Atg12 (Ubiquitin-like protein ATG12), Mus musculus

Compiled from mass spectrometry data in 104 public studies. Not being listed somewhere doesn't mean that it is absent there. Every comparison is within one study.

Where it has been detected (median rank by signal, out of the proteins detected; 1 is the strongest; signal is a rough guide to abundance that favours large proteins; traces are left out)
MII oocytes | #1200 of 5200 (3 studies, 900 to 1400)
4-cell embryo | #1100 of 3600 (2 studies, 930 to 1200)
late 1-cell embryo | #1300 of 5200 (2 studies, 1100 to 1500)
morula | #1300 of 4300 (2 studies, 1200 to 1400)
8-cell embryo | #1300 of 3900 (2 studies, 1100 to 1500)
2-cell embryo | #1200 of 2200 (1 study)
late 2-cell embryo | #1900 of 5200 (2 studies, 900 to 2900)
cultured microglia | #2200 of 7000 (1 study)
full-grown oocytes | #1600 of 3400 (1 study)
BV-2 cells | #2400 of 7100 (2 studies, 2100 to 2600)
C2C12 cells | #2500 of 7200 (1 study)
oocytes | #1800 of 3700 (3 studies, 1400 to 2700)
1-cell embryo | #1600 of 2500 (1 study)
quadriceps muscle | #2100 of 4000 (1 study)
Hoxb8-derived macrophages | #2400 of 5100 (2 studies, 2400 to 2500)
embryonic fibroblasts | #3400 of 8900 (2 studies, 1900 to 5000)
subcutaneous adipose tissue | #3500 of 8700 (1 study)
visceral adipose tissue | #3500 of 8700 (1 study)
Th2 cells | #3200 of 7200 (1 study)
lung tumor | #2900 of 5500 (1 study)
bone marrow-derived macrophages | #3100 of 6200 (5 studies, 2200 to 3800)
embryo head | #3400 of 7400 (1 study)
hippocampus | #3000 of 5700 (4 studies, 2400 to 3700)
cortical neurons | #3600 of 7700 (2 studies, 1700 to 5400)
epididymal white adipose tissue | #2700 of 4400 (1 study)
heart | #2900 of 5000 (2 studies, 2500 to 3300)
liver sinusoidal endothelial cells | #3400 of 6500 (1 study)
spermatogonia | #2900 of 4600 (1 study)
CD8+ T cells | #3600 of 7100 (4 studies, 2000 to 4700)
CD4+ T cells | #3400 of 6600 (4 studies, 2700 to 4900)
kidney glomerulus | #4000 of 8800 (1 study)
mast cells | #3500 of 6600 (1 study)
gonadal white adipocytes | #3800 of 7600 (1 study)
microglia | #3700 of 7000 (3 studies, 2800 to 4900)
brown adipose tissue | #3600 of 6300 (2 studies, 3100 to 4100)
B cells | #3900 of 7500 (1 study)
Th17 cells | #3600 of 6000 (1 study)
thymus | #4200 of 8000 (1 study)
activated splenocytes | #3400 of 5000 (1 study)
sciatic nerve | #3900 of 6800 (2 studies, 3300 to 4500)
skin fibroblasts | #3500 of 5400 (1 study)
liver | #4300 of 7500 (8 studies, middle half 3600 to 4900)
pancreas | #4400 of 7900 (1 study)
hypothalamus | #4100 of 6700 (4 studies, 3600 to 4600)
brain | #4300 of 7300 (8 studies, middle half 4000 to 4700)
immortalized bone marrow-derived macrophages | #4000 of 6300 (1 study)
primary neurons | #4900 of 9200 (1 study)
spleen | #4700 of 8400 (2 studies, 4000 to 5400)
lymph node T cells | #4400 of 7000 (1 study)
Hepa 1-6 cells | #4900 of 7800 (1 study)
striatum | #4700 of 7200 (2 studies, 4300 to 5100)
retina | #4800 of 7300 (1 study)
anterior presomitic mesoderm | #5100 of 7800 (1 study)
spinal cord macrophages | #5400 of 8400 (1 study)
thalamus | #5500 of 8800 (1 study)
posterior presomitic mesoderm | #5200 of 7800 (1 study)
IMG microglial cells | #5200 of 7700 (2 studies, 5100 to 5400)
somites | #5300 of 7800 (1 study)
testis | #5500 of 8400 (3 studies, 3400 to 6100)
dorsal root ganglion | #5700 of 8800 (2 studies, 5000 to 6500)
stomach | #5400 of 7700 (1 study)
fibroblasts | #5500 of 7900 (1 study)
hepatoma cells | #5800 of 8600 (1 study)
kidney | #7000 of 11000 (1 study)

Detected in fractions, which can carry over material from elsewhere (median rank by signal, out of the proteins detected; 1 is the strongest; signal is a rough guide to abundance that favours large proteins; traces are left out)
brain microvessels, microvascular fragments | #2600 of 9100 (1 study)

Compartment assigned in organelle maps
cytoplasm | liver

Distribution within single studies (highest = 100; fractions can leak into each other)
4-cell embryo 100, late 2-cell embryo 93, 8-cell embryo 80, morula 79, down to blastocyst 23
fractions of neural stem cells: cytosol 100, whole 62, nucleus 40

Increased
Ybx1 shRNA knockdown vs non-targeting shRNA, in mouse Ba/F3 pro-B cells expressing JAK2 V617F: 1.6× (n=4)
Compound 27 Elovl1 inhibitor (7 days) vs vehicle, in membrane fraction of bone marrow cells from INR leukemic mice co-cultured with bone marrow endothelial cells: 1.6× (n=3)
cycloheximide (9 h) vs untreated (9 h), in cultured early preimplantation embryos of mice: 2.2× (n=2)
Clpp knockout vs control, both with non-targeting siRNA, in immortalized mouse embryonic fibroblasts: quantified only in CLPP KO (n=3)
Lonp1 siRNA knockdown (48 h) vs non-targeting siRNA, in immortalized mouse embryonic fibroblasts: quantified only in LONP1 KD (n=3)
Ctu1 knockout vs control, both with 50 nM rapamycin, in mouse EPP2 pancreatic cancer cells with doxycycline-induced Cas9: 1.6× (n=5)
APP NL-G-F knock-in vs wild type, 12 months old, in CD11b-positive microglia isolated from cerebrum of mice: 1.8× (n=3)
postnatal day 5 vs day 2, in oocytes isolated from mouse ovaries: 2.7× (n=6)
postnatal day 15 vs day 10, in oocytes isolated from mouse ovaries: 1.6× (n=6)
postnatal day 21 vs day 15, in oocytes isolated from mouse ovaries: 1.6× (n=6)
24 h 2D culture of primary hepatocytes vs whole liver, in primary hepatocytes isolated from liver of adult male C57BL/6NTac mice and 2D-cultured vs liver of adult male C57BL/6NTac mice: 3× (n=8)
high-fat diet vs control diet, in visceral white adipose tissue of adult male C57BL/6 mice: 2.8× (n=6)
high-fat diet in low responders vs control diet, in visceral white adipose tissue of adult male C57BL/6 mice: 2.5× (n=6)

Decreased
wild-type C. rodentium-attached cells (6 dpi) vs uninfected, in EpCAM+ colonic epithelial cells sorted from distal colon of C57BL/6 mice: 1.3× (n=3)
CRM12 C. rodentium-attached cells (6 dpi) vs uninfected, in EpCAM+ colonic epithelial cells sorted from distal colon of C57BL/6 mice: 1.5× (n=3)
LPS (24 h) vs untreated, in immortalized mouse macrophages (wild type): 18× (n=3)
LPS (24 h) vs untreated, in MARCKS knockout cells, in immortalized mouse macrophages with CRISPR MARCKS knockout: 13× (n=3)
4 weeks vs 1 week of age, in kidney of C57BL/6J mice: 1.7× (n=10)

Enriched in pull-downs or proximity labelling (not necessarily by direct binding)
ATG7(1) pull-down vs empty vector pull-down, in anti-FLAG pull-downs from Atg7 knockout mouse embryonic fibroblasts: quantified only in ATG7(1) bait (n=3)

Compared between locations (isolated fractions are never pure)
nucleus vs cytosol, in mouse neural stem cells: 2.5× lower (n=4)